**CTHT_0061540, 60S ribosomal protein L4-like protein in Chaetomium thermophilum**

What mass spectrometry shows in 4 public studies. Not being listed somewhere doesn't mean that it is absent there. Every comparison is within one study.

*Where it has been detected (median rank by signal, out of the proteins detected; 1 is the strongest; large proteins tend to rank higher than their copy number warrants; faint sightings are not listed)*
- cultured cells; #8 of 5000 (1 study)
- mycelium; #160 of 3700 (1 study)

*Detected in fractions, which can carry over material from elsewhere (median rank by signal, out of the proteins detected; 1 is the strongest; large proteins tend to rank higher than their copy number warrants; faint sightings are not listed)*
- cultured cells, high-molecular-weight SEC fractions; #42 of 3000 (1 study)

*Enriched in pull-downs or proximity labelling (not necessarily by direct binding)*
- Naa15 pull-down vs untagged wild-type control [IgG-Sepharose TAP pull-outs from mycelium of Chaetomium thermophilum]: 3.2x (n=3)